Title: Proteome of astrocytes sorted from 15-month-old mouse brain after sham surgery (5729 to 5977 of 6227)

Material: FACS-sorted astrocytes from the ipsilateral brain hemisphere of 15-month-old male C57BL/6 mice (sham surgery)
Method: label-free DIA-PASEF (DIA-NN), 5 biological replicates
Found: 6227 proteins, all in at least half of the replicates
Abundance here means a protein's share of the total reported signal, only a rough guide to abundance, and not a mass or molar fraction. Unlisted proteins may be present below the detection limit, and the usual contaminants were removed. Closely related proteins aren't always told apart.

Atp9a (Probable phospholipid-transporting ATPase IIA) [O70228]: 7.1 ppm, detected in 4 of 5; Tchp (Trichoplein keratin filament-binding protein) [Q3TVW5]: 7.1 ppm, detected in 4 of 5; Etnk1 (Ethanolamine kinase 1) [Q9D4V0]: 7.1 ppm, detected in 3 of 5; Cog8 (Conserved oligomeric Golgi complex subunit 8) [Q9JJA2]: 7.1 ppm; Ppfibp1 (Liprin-beta-1) [Q8C8U0]: 7.1 ppm; Camk4 (Calcium/calmodulin-dependent protein kinase type IV) [P08414]: 7.1 ppm, detected in 4 of 5; Commd1 (COMM domain-containing protein 1) [Q8K4M5]: 7.1 ppm, detected in 4 of 5; Shoc2 (Leucine-rich repeat protein SHOC-2) [O88520]: 7.1 ppm.
Abracl (Costars family protein ABRACL) [Q4KML4]: 7.1 ppm, detected in 4 of 5; Npr2 (Atrial natriuretic peptide receptor 2) [Q6VVW5]: 7.1 ppm; Ssna1 (Microtubule nucleation factor SSNA1) [Q9JJ94]: 7.1 ppm, detected in 4 of 5; Syn3 (Synapsin-3) [Q8JZP2]: 7.1 ppm, detected in 4 of 5; Ube2f (NEDD8-conjugating enzyme UBE2F) [Q9CY34]: 7.1 ppm, detected in 4 of 5; Rngtt (mRNA-capping enzyme) [O55236]: 7.1 ppm; Cuedc1 (CUE domain-containing protein 1) [Q8R3V6]: 7.1 ppm, detected in 4 of 5; Odr4 (Protein odr-4 homolog) [Q4PJX1]: 7 ppm.
Evpl (Envoplakin) [Q9D952]: 7 ppm; Man2a1 (Alpha-mannosidase 2) [P27046]: 7 ppm; Pwp1 (Periodic tryptophan protein 1 homolog) [Q99LL5]: 7 ppm, detected in 4 of 5; Hid1 (Protein HID1) [Q8R1F6]: 7 ppm; Ints8 (Integrator complex subunit 8) [Q80V86]: 7 ppm; Ocrl (Inositol polyphosphate 5-phosphatase OCRL) [Q6NVF0]: 7 ppm; Thra (Thyroid hormone receptor alpha) [P63058]: 7 ppm, detected in 4 of 5; Pxmp2 (Peroxisomal membrane protein 2) [P42925]: 7 ppm, detected in 4 of 5.
Rdh12 (Retinol dehydrogenase 12) [Q8BYK4]: 7 ppm, detected in 4 of 5; Ipo13 (Importin-13) [Q8K0C1]: 7 ppm, detected in 4 of 5; Hp (Haptoglobin) [Q61646]: 7 ppm, detected in 4 of 5; Ino80 (Chromatin-remodeling ATPase INO80) [Q6ZPV2]: 7 ppm; Prom1 (Prominin-1) [O54990]: 7 ppm; Slc15a4 (Solute carrier family 15 member 4) [Q91W98]: 7 ppm; Csnk1g3 (Casein kinase I isoform gamma-3) [Q8C4X2]: 6.9 ppm; Ppm1d (Protein phosphatase 1D) [Q9QZ67]: 6.9 ppm.
Mpo (Myeloperoxidase) [P11247]: 6.9 ppm, detected in 3 of 5; Wnt7b (Protein Wnt-7b) [P28047]: 6.9 ppm; Q5EBG8 (Uncharacterized protein C1orf50 homolog): 6.9 ppm; Ptprg (Receptor-type tyrosine-protein phosphatase gamma) [Q05909]: 6.9 ppm; Serpina1a (Alpha-1-antitrypsin 1-1) [P07758]: 6.9 ppm, detected in 3 of 5; Bnip3 (BCL2/adenovirus E1B 19 kDa protein-interacting protein 3) [O55003]: 6.9 ppm, detected in 4 of 5; Arpp21 (cAMP-regulated phosphoprotein 21) [Q9DCB4]: 6.9 ppm; Q9DAQ4 (Uncharacterized protein C2orf81 homolog): 6.9 ppm, detected in 4 of 5.
Papola (Poly(A) polymerase alpha) [Q61183]: 6.9 ppm; Slc9a7 (Sodium/hydrogen exchanger 7) [Q8BLV3]: 6.9 ppm, detected in 4 of 5; Heatr3 (HEAT repeat-containing protein 3) [Q8BQM4]: 6.9 ppm; Ambra1 (Activating molecule in BECN1-regulated autophagy protein 1) [A2AH22]: 6.8 ppm; Nfatc1 (Nuclear factor of activated T-cells, cytoplasmic 1) [O88942]: 6.8 ppm, detected in 4 of 5; Smyd5 (Protein-lysine N-trimethyltransferase SMYD5) [Q3TYX3]: 6.8 ppm; Rbck1 (RanBP-type and C3HC4-type zinc finger-containing protein 1) [Q9WUB0]: 6.8 ppm, detected in 4 of 5; Foxo3 (Forkhead box protein O3) [Q9WVH4]: 6.8 ppm, detected in 3 of 5.
Ipo9 (Importin-9) [Q91YE6]: 6.8 ppm, detected in 4 of 5; Rbm28 (RNA-binding protein 28) [Q8CGC6]: 6.8 ppm; Wbp4 (WW domain-binding protein 4) [Q61048]: 6.8 ppm, detected in 4 of 5; Tmem242 (Transmembrane protein 242) [Q8VCR3]: 6.7 ppm, detected in 4 of 5; N4bp2l1 (NEDD4-binding protein 2-like 1) [Q3V2Q8]: 6.7 ppm; Ptcd1 (Pentatricopeptide repeat-containing protein 1, mitochondrial) [Q8C2E4]: 6.7 ppm; Txlng (Gamma-taxilin) [Q8BHN1]: 6.7 ppm, detected in 4 of 5; Tcf25 (Ribosome quality control complex subunit TCF25) [Q8R3L2]: 6.7 ppm, detected in 3 of 5.
Aif1 (Allograft inflammatory factor 1) [O70200]: 6.7 ppm, detected in 4 of 5; Wdfy3 (WD repeat and FYVE domain-containing protein 3) [Q6VNB8]: 6.7 ppm; Pde9a (High affinity cGMP-specific 3',5'-cyclic phosphodiesterase 9A) [O70628]: 6.7 ppm, detected in 4 of 5; Klf13 (Krueppel-like factor 13) [Q9JJZ6]: 6.7 ppm, detected in 4 of 5; Taok3 (Serine/threonine-protein kinase TAO3) [Q8BYC6]: 6.7 ppm; Zmym3 (Zinc finger MYM-type protein 3) [Q9JLM4]: 6.7 ppm, detected in 4 of 5; Zc2hc1a (Zinc finger C2HC domain-containing protein 1A) [Q8BJH1]: 6.7 ppm; Tex10 (Testis-expressed protein 10) [Q3URQ0]: 6.7 ppm.
Zcchc18 (Zinc finger CCHC domain-containing protein 18) [Q8VD24]: 6.6 ppm; Mcmbp (Mini-chromosome maintenance complex-binding protein) [Q8R3C0]: 6.6 ppm, detected in 3 of 5; Mcam (Cell surface glycoprotein MUC18) [Q8R2Y2]: 6.6 ppm, detected in 4 of 5; Elmod3 (ELMO domain-containing protein 3) [Q91YP6]: 6.6 ppm; Ppp2r3a (3222402P14Rik protein) [B2RXC8]: 6.6 ppm, detected in 4 of 5; Eif2b4 (Translation initiation factor eIF2B subunit delta) [Q61749]: 6.6 ppm; Fbln5 (Fibulin-5) [Q9WVH9]: 6.6 ppm, detected in 3 of 5; Arl6ip1 (ADP-ribosylation factor-like protein 6-interacting protein 1) [Q9JKW0]: 6.6 ppm.
Spef2 (Sperm flagellar protein 2) [Q8C9J3]: 6.6 ppm, detected in 4 of 5; Mdn1 (Midasin) [A2ANY6]: 6.6 ppm, detected in 4 of 5; Zzz3 (ZZ-type zinc finger-containing protein 3) [Q6KAQ7]: 6.6 ppm, detected in 3 of 5; Keap1 (Kelch-like ECH-associated protein 1) [Q9Z2X8]: 6.6 ppm; Brsk2 (Serine/threonine-protein kinase BRSK2) [Q69Z98]: 6.6 ppm; Spag16 (Sperm-associated antigen 16 protein) [Q8K450]: 6.6 ppm; Ankmy2 (Ankyrin repeat and MYND domain-containing protein 2) [Q3TPE9]: 6.6 ppm; Nsun4 (5-cytosine rRNA methyltransferase NSUN4) [Q9CZ57]: 6.6 ppm, detected in 4 of 5.
Wdr24 (GATOR2 complex protein WDR24) [Q8CFJ9]: 6.6 ppm, detected in 3 of 5; Ppl (Periplakin) [Q9R269]: 6.6 ppm, detected in 3 of 5; Snrk (SNF-related serine/threonine-protein kinase) [Q8VDU5]: 6.6 ppm; Icam1 (Intercellular adhesion molecule 1) [P13597]: 6.6 ppm; Slco1a4 (Solute carrier organic anion transporter family member 1A4) [Q9EP96]: 6.6 ppm, detected in 4 of 5; Rgp1 (RAB6A-GEF complex partner protein 2) [Q8BHT7]: 6.6 ppm; Max (Protein max) [P28574]: 6.6 ppm, detected in 3 of 5; Cnnm2 (Metal transporter CNNM2) [Q3TWN3]: 6.6 ppm.
Ncoa3 (Nuclear receptor coactivator 3) [O09000]: 6.6 ppm, detected in 3 of 5; Dph5 (Diphthine methyl ester synthase) [Q9CWQ0]: 6.6 ppm; Jmy (Junction-mediating and -regulatory protein) [Q9QXM1]: 6.5 ppm, detected in 3 of 5; Mphosph6 (M-phase phosphoprotein 6) [Q9D1Q1]: 6.5 ppm, detected in 4 of 5; Zbtb45 (Zinc finger and BTB domain-containing protein 45) [Q52KG4]: 6.5 ppm; Wdr3 (WD repeat-containing protein 3) [Q8BHB4]: 6.5 ppm; Spg11 (Spatacsin) [Q3UHA3]: 6.5 ppm; Znf740 (Zinc finger protein 740) [Q6NZQ6]: 6.5 ppm, detected in 4 of 5.
Mgat2 (Alpha-1,6-mannosyl-glycoprotein 2-beta-N-acetylglucosaminyltransferase) [Q921V5]: 6.5 ppm, detected in 3 of 5; Cyld (Ubiquitin carboxyl-terminal hydrolase CYLD) [Q80TQ2]: 6.5 ppm; Svil (Supervillin) [Q8K4L3]: 6.5 ppm, detected in 4 of 5; Rgs3 (Regulator of G-protein signaling 3) [Q9DC04]: 6.5 ppm; Ppfia3 (Liprin-alpha-3) [P60469]: 6.4 ppm; Tmem62 (Transmembrane protein 62) [Q8BXJ9]: 6.4 ppm, detected in 4 of 5; Nsd1 (Histone-lysine N-methyltransferase, H3 lysine-36 specific) [O88491]: 6.4 ppm, detected in 4 of 5; Cimip2b (Ciliary microtubule inner protein 2B) [A2AIP0]: 6.4 ppm, detected in 3 of 5.
Cep68 (Centrosomal protein of 68 kDa) [Q8C0D9]: 6.4 ppm; Msantd4 (Myb/SANT-like DNA-binding domain-containing protein 4) [Q91YU3]: 6.4 ppm, detected in 4 of 5; Bicral (BRD4-interacting chromatin-remodeling complex-associated protein-like) [Q8CHH5]: 6.4 ppm; Arf2 (ADP-ribosylation factor 2) [Q8BSL7]: 6.4 ppm; Tbck (TBC domain-containing protein kinase-like protein) [Q8BM85]: 6.4 ppm; Kdm5c (Lysine-specific demethylase 5C) [P41230]: 6.4 ppm; Heatr5b (HEAT repeat-containing protein 5B) [Q8C547]: 6.4 ppm; Dis3l2 (DIS3-like exonuclease 2) [Q8CI75]: 6.4 ppm, detected in 4 of 5.
Ggcx (Vitamin K-dependent gamma-carboxylase) [Q9QYC7]: 6.4 ppm; Igkv1-110 (Immunoglobulin kappa variable 1-110) [A0A0B4J1I0]: 6.4 ppm, detected in 4 of 5; Nudt8 (Mitochondrial coenzyme A diphosphatase NUDT8) [Q9CR24]: 6.3 ppm, detected in 4 of 5; Nsrp1 (Nuclear speckle splicing regulatory protein 1) [Q5NCR9]: 6.3 ppm; Snapc5 (snRNA-activating protein complex subunit 5) [Q8R2K7]: 6.3 ppm; Dnal1 (Dynein axonemal light chain 1) [Q05A62]: 6.3 ppm, detected in 4 of 5; Cdk12 (Cyclin-dependent kinase 12) [Q14AX6]: 6.3 ppm; Zfp384 (Zinc finger protein 384) [D3YX49]: 6.3 ppm, detected in 4 of 5.
Pank4 (4'-phosphopantetheine phosphatase) [Q80YV4]: 6.3 ppm; Tbk1 (Serine/threonine-protein kinase TBK1) [Q9WUN2]: 6.3 ppm, detected in 3 of 5; Pold2 (DNA polymerase delta subunit 2) [O35654]: 6.3 ppm; Zfp62 (Zinc finger protein 62) [Q8C827]: 6.3 ppm; Ccdc88c (Protein Daple) [Q6VGS5]: 6.3 ppm, detected in 4 of 5; Itgam (Integrin alpha-M) [P05555]: 6.2 ppm, detected in 3 of 5; Sos2 (Son of sevenless homolog 2) [Q02384]: 6.2 ppm; Anapc10 (Anaphase-promoting complex subunit 10) [Q8K2H6]: 6.2 ppm.
Dnah6 (Dynein, axonemal, heavy chain 6) [E9Q0B6]: 6.2 ppm, detected in 4 of 5; Dhx35 (Probable ATP-dependent RNA helicase DHX35) [A2ACQ1]: 6.2 ppm; Dcp1a (mRNA-decapping enzyme 1A) [Q91YD3]: 6.2 ppm; Gbp6 (Guanylate-binding protein 6) [A0A0G2JDV3]: 6.2 ppm, detected in 4 of 5; Ttc9c (Tetratricopeptide repeat protein 9C) [Q810A3]: 6.2 ppm; Pde8a (High affinity cAMP-specific and IBMX-insensitive 3',5'-cyclic phosphodiesterase 8A) [O88502]: 6.2 ppm; Uggt2 (UDP-glucose:glycoprotein glucosyltransferase 1) [E9Q4X2]: 6.2 ppm, detected in 4 of 5; Cfap45 (Cilia- and flagella-associated protein 45) [Q9D9U9]: 6.2 ppm.
Rora (Nuclear receptor ROR-alpha) [P51448]: 6.2 ppm; Klf12 (Krueppel-like factor 12) [O35738]: 6.2 ppm, detected in 4 of 5; Dysf (Dysferlin) [Q9ESD7]: 6.2 ppm, detected in 4 of 5; Cert1 (Ceramide transfer protein) [Q9EQG9]: 6.2 ppm, detected in 4 of 5; Zbtb7a (Zinc finger and BTB domain-containing protein 7A) [O88939]: 6.2 ppm; Uevld (Ubiquitin-conjugating enzyme E2 variant 3) [Q3U1V6]: 6.2 ppm, detected in 3 of 5; Ptdss2 (Phosphatidylserine synthase 2) [Q9Z1X2]: 6.1 ppm; Kif1b (Kinesin-like protein KIF1B) [Q60575]: 6.1 ppm, detected in 4 of 5.
Lfng (Beta-1,3-N-acetylglucosaminyltransferase lunatic fringe) [O09010]: 6.1 ppm; Pcdhga6 (Protocadherin gamma A6) [Q91XY2]: 6.1 ppm; Irs1 (Insulin receptor substrate 1) [P35569]: 6.1 ppm, detected in 3 of 5; Fmc1 (Protein FMC1 homolog) [Q9CR13]: 6.1 ppm; Arap2 (Arf-GAP with Rho-GAP domain, ANK repeat and PH domain-containing protein 2) [Q8BZ05]: 6.1 ppm; Slc26a6 (Solute carrier family 26 member 6) [Q8CIW6]: 6.1 ppm, detected in 4 of 5; Tprkb (EKC/KEOPS complex subunit Tprkb) [Q8QZZ7]: 6.1 ppm; Sde2 (Splicing regulator SDE2) [Q8K1J5]: 6.1 ppm.
Synpo (Synaptopodin) [Q8CC35]: 6.1 ppm; Abcb11 (Bile salt export pump) [Q9QY30]: 6.1 ppm, detected in 3 of 5; Slc30a6 (Zinc transporter 6) [Q8BJM5]: 6 ppm, detected in 4 of 5; Drc7 (Dynein regulatory complex subunit 7) [Q6V3W6]: 6 ppm, detected in 4 of 5; B2m (Beta-2-microglobulin) [P01887]: 6 ppm, detected in 3 of 5; Tekt4 (Tektin-4) [Q149S1]: 6 ppm, detected in 4 of 5; Taf5l (TAF5-like RNA polymerase II p300/CBP-associated factor-associated factor 65 kDa subunit 5L) [Q91WQ5]: 6 ppm, detected in 3 of 5; Cwc27 (Spliceosome-associated protein CWC27 homolog) [Q3TKY6]: 6 ppm, detected in 4 of 5.
Igkv8-28 (Immunoglobulin kappa variable 8-28) [A0A075B5N3]: 6 ppm, detected in 4 of 5; Rai1 (Retinoic acid-induced protein 1) [Q61818]: 6 ppm; Abca7 (ATP-binding cassette sub-family A member 7) [Q91V24]: 6 ppm, detected in 4 of 5; Gas6 (Growth arrest-specific protein 6) [Q61592]: 6 ppm; Cox16 (Cytochrome c oxidase assembly protein COX16 homolog, mitochondrial) [Q9CR63]: 6 ppm; Ifih1 (Interferon-induced helicase C domain-containing protein 1) [Q8R5F7]: 5.9 ppm; Vrk1 (Serine/threonine-protein kinase VRK1) [Q80X41]: 5.9 ppm, detected in 4 of 5; Pmvk (Phosphomevalonate kinase) [Q9D1G2]: 5.9 ppm.
Fam120b (Constitutive coactivator of peroxisome proliferator-activated receptor gamma) [Q6RI63]: 5.9 ppm, detected in 4 of 5; Glcci1 (Glucocorticoid-induced transcript 1 protein) [Q8K3I9]: 5.9 ppm, detected in 4 of 5; Camsap1 (Calmodulin-regulated spectrin-associated protein 1) [A2AHC3]: 5.9 ppm, detected in 3 of 5; Nav3 (Neuron navigator 3) [Q80TN7]: 5.9 ppm, detected in 3 of 5; Ofd1 (Centriole and centriolar satellite protein OFD1) [Q80Z25]: 5.9 ppm; Tfe3 (Transcription factor E3) [Q64092]: 5.9 ppm; Npm3 (Nucleoplasmin-3) [Q9CPP0]: 5.9 ppm; Brix1 (Ribosome biogenesis protein BRX1 homolog) [Q9DCA5]: 5.9 ppm.
Trmt1l (tRNA (guanine(27)-N(2))-dimethyltransferase) [A2RSY6]: 5.9 ppm, detected in 4 of 5; Snx24 (Sorting nexin-24) [Q9CRB0]: 5.9 ppm; Shank3 (SH3 and multiple ankyrin repeat domains protein 3) [Q4ACU6]: 5.9 ppm; Fgd4 (FYVE, RhoGEF and PH domain-containing protein 4) [Q91ZT5]: 5.9 ppm, detected in 4 of 5; Top3b (DNA topoisomerase 3-beta-1) [Q9Z321]: 5.8 ppm, detected in 4 of 5; Eml3 (Echinoderm microtubule-associated protein-like 3) [Q8VC03]: 5.8 ppm; Serpina3n (Serine protease inhibitor A3N) [Q91WP6]: 5.8 ppm; Ptpdc1 (Protein tyrosine phosphatase domain-containing protein 1) [Q6NZK8]: 5.8 ppm, detected in 4 of 5.
Hap1 (Huntingtin-associated protein 1) [O35668]: 5.8 ppm, detected in 3 of 5; Peli2 (E3 ubiquitin-protein ligase pellino homolog 2) [Q8BST6]: 5.8 ppm, detected in 3 of 5; Aplf (Aprataxin and PNK-like factor) [Q9D842]: 5.8 ppm, detected in 3 of 5; Aktip (AKT-interacting protein) [Q64362]: 5.7 ppm, detected in 4 of 5; Sap130 (Histone deacetylase complex subunit SAP130) [Q8BIH0]: 5.7 ppm; Dpp9 (Dipeptidyl peptidase 9) [Q8BVG4]: 5.7 ppm, detected in 4 of 5; Cog1 (Conserved oligomeric Golgi complex subunit 1) [Q9Z160]: 5.7 ppm; Abcb9 (ABC-type oligopeptide transporter ABCB9) [Q9JJ59]: 5.7 ppm.
Vldlr (Very low-density lipoprotein receptor) [P98156]: 5.7 ppm, detected in 3 of 5; Mtr (Methionine synthase) [A6H5Y3]: 5.7 ppm, detected in 4 of 5; P3h4 (Endoplasmic reticulum protein SC65) [Q8K2B0]: 5.7 ppm, detected in 4 of 5; Samd4b (Protein Smaug homolog 2) [Q80XS6]: 5.7 ppm; Med6 (Mediator of RNA polymerase II transcription subunit 6) [Q921D4]: 5.7 ppm, detected in 4 of 5; Upf2 (Regulator of nonsense transcripts 2) [A2AT37]: 5.7 ppm, detected in 4 of 5; Ddx24 (ATP-dependent RNA helicase DDX24) [Q9ESV0]: 5.7 ppm, detected in 3 of 5; Slc25a36 (Solute carrier family 25 member 36) [Q922G0]: 5.6 ppm.
Dhtkd1 (2-oxoadipate dehydrogenase complex component E1) [A2ATU0]: 5.6 ppm; Cwc22 (Pre-mRNA-splicing factor CWC22 homolog) [Q8C5N3]: 5.6 ppm, detected in 3 of 5; Plcd3 (1-phosphatidylinositol 4,5-bisphosphate phosphodiesterase delta-3) [Q8K2J0]: 5.6 ppm, detected in 4 of 5; Rpl7l1 (Large ribosomal subunit protein uL30-like 1) [Q9D8M4]: 5.6 ppm, detected in 4 of 5; Foxj3 (Forkhead box protein J3) [Q8BUR3]: 5.6 ppm, detected in 4 of 5; Hdac11 (Histone deacetylase 11) [Q91WA3]: 5.6 ppm, detected in 4 of 5; Eif2b1 (Translation initiation factor eIF2B subunit alpha) [Q99LC8]: 5.6 ppm, detected in 3 of 5; Akap1 (A-kinase anchor protein 1, mitochondrial) [O08715]: 5.6 ppm, detected in 3 of 5.
Chac2 (Putative glutathione-specific gamma-glutamylcyclotransferase 2) [Q9CQG1]: 5.6 ppm, detected in 4 of 5; Scap (Sterol regulatory element-binding protein cleavage-activating protein) [Q6GQT6]: 5.6 ppm, detected in 4 of 5; R3hdm1 (R3H domain containing 1) [E9Q9Q2]: 5.6 ppm; Ednrb (Endothelin receptor type B) [P48302]: 5.6 ppm; Grpel2 (GrpE protein homolog 2, mitochondrial) [O88396]: 5.6 ppm, detected in 4 of 5; Prr12 (Proline-rich protein 12) [E9PYL2]: 5.6 ppm, detected in 4 of 5; Pomp (Proteasome maturation protein) [Q9CQT5]: 5.6 ppm; Atf2 (Cyclic AMP-dependent transcription factor ATF-2) [P16951]: 5.6 ppm.
Lrrc74b (Leucine-rich repeat-containing protein 74B) [Q14BP6]: 5.6 ppm, detected in 4 of 5; Tmem254 (Transmembrane protein 254) [P0DN89]: 5.6 ppm, detected in 4 of 5; Usp34 (Ubiquitin carboxyl-terminal hydrolase 34) [Q6ZQ93]: 5.6 ppm, detected in 4 of 5; Rab11fip2 (Rab11 family-interacting protein 2) [G3XA57]: 5.5 ppm, detected in 3 of 5; Chd2 (Chromodomain-helicase-DNA-binding protein 2) [E9PZM4]: 5.5 ppm; Mak16 (Protein MAK16 homolog) [Q8BGS0]: 5.5 ppm, detected in 4 of 5; Znf654 (Zinc finger protein 654) [Q9DAU9]: 5.5 ppm, detected in 3 of 5; Znf423 (Zinc finger protein 423) [Q80TS5]: 5.5 ppm, detected in 4 of 5.
Atg2b (Autophagy-related protein 2 homolog B) [Q80XK6]: 5.5 ppm; Evi2a (Protein EVI2A) [P20934]: 5.5 ppm, detected in 4 of 5; Ehmt2 (Histone-lysine N-methyltransferase EHMT2) [Q9Z148]: 5.5 ppm, detected in 4 of 5; Itpka (Inositol-trisphosphate 3-kinase A) [Q8R071]: 5.5 ppm, detected in 4 of 5; Actr8 (Actin-related protein 8) [Q8R2S9]: 5.5 ppm; Rras2 (Ras-related protein R-Ras2) [P62071]: 5.5 ppm, detected in 3 of 5; Zswim8 (Zinc finger SWIM domain-containing protein 8) [Q3UHH1]: 5.4 ppm; Dcaf11 (DDB1- and CUL4-associated factor 11) [Q91VU6]: 5.4 ppm.
Cd82 (CD82 antigen) [P40237]: 5.4 ppm, detected in 3 of 5; Lrrc49 (Leucine-rich repeat-containing protein 49) [Q91YK0]: 5.4 ppm; Atp13a4 (Probable cation-transporting ATPase 13A4) [Q5XF90]: 5.4 ppm; Dgkz (Diacylglycerol kinase zeta) [Q80UP3]: 5.4 ppm; Akap11 (A kinase anchor protein 11) [E9Q777]: 5.4 ppm; Asns (Asparagine synthetase [glutamine-hydrolyzing]) [Q61024]: 5.4 ppm, detected in 4 of 5; Hira (Protein HIRA) [Q61666]: 5.4 ppm, detected in 4 of 5; Ddias (DNA damage-induced apoptosis suppressor protein) [Q6NZG4]: 5.4 ppm, detected in 3 of 5.
Zfand6 (AN1-type zinc finger protein 6) [Q9DCH6]: 5.4 ppm, detected in 4 of 5; Epb41l5 (Band 4.1-like protein 5) [Q8BGS1]: 5.4 ppm, detected in 4 of 5; Daam1 (Disheveled-associated activator of morphogenesis 1) [Q8BPM0]: 5.3 ppm, detected in 3 of 5; Ubn2 (Ubinuclein-2) [Q80WC1]: 5.3 ppm, detected in 4 of 5; Dnajc2 (DnaJ homolog subfamily C member 2) [P54103]: 5.3 ppm, detected in 3 of 5; Scnm1 (Sodium channel modifier 1) [Q8K136]: 5.3 ppm, detected in 4 of 5; Ddr1 (Epithelial discoidin domain-containing receptor 1) [Q03146]: 5.3 ppm; Zc4h2 (Zinc finger C4H2 domain-containing protein) [Q68FG0]: 5.3 ppm.
Marchf5 (E3 ubiquitin-protein ligase MARCHF5) [Q3KNM2]: 5.3 ppm, detected in 4 of 5.